Danio rerio stard10 PCTP-like protein

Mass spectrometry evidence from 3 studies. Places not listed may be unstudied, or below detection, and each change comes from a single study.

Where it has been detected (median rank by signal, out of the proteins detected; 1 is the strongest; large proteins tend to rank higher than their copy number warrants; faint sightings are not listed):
sperm	rank 2500 of 4700 (1 study)
embryo	rank 4300 of 7700 (1 study)
larval trunk	rank 4500 of 6800 (1 study)